**Arabidopsis thaliana CXE12, Probable carboxylesterase 12**

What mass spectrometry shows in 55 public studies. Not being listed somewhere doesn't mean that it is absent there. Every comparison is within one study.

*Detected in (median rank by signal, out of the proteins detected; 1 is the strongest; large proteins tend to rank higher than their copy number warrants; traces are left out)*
- leaf epidermis (Arabidopsis thaliana with Fusarium graminearum): #960 of 3600 (1 study)
- leaf epidermis: #1000 of 3700 (1 study)
- leaf: #950 of 2600 (14 studies, middle half 780 to 1200)
- seedling: #1200 of 3800 (18 studies, middle half 1000 to 1500)
- shoot: #1300 of 4100 (6 studies, 390 to 2000)
- rosette: #1100 of 3100 (4 studies, 650 to 2200)
- seed: #1400 of 4600 (2 studies, 590 to 2300)
- whole plant: #1800 of 4600 (5 studies, 860 to 3700)
- seedling (Arabidopsis thaliana with Actinacidiphila cocklensis): #1300 of 2400 (1 study)
- seedling (Arabidopsis thaliana with Actinacidiphila bryophytorum): #1400 of 2400 (1 study)
- root: #2700 of 6600 (5 studies, 2000 to 4100)
- dry seed: #1900 of 2800 (1 study)

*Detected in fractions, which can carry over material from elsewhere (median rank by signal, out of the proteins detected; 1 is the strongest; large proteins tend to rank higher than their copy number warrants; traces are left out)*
- cell suspension culture, soluble fraction: #520 of 6000 (1 study)
- hypocotyl, cytosol: #500 of 2900 (1 study)
- leaf apoplast, apoplastic fluid (Arabidopsis thaliana with Albugo laibachii): #580 of 2000 (1 study)
- seed, polysomes: #1400 of 6400 (1 study)
- seed, monosomes: #1600 of 5900 (1 study)

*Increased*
- bpg2 mutant with heterozygous uS10c deletion vs wild type, in 3-day-old Arabidopsis thaliana seedlings: 1.7× (n=3)
- 150 mM NaCl for 2 days vs untreated, in Col-0, in seedlings of Arabidopsis thaliana Col-0: 2.2× (n=3)
- chs5 mutant vs Col-0 wild type, both mock-inoculated, in axenic Arabidopsis thaliana seedlings grown in vitro for 24 days: 1.6× (n=3)
- var1-1 mutant vs wild type, under cold stress at 12 °C, in whole Arabidopsis thaliana plants: 3.4× (n=3)
- light-grown vs dark-grown, in Arabidopsis thaliana cell suspension cultures: 6.2× (n=4)
- carbon starvation vs control with carbon, in atg5 knockout, in Arabidopsis thaliana plants: 1.8× (n=4)
- carbon starvation vs control with carbon, in atg8 nine-gene mutant, in Arabidopsis thaliana plants: 1.8× (n=4)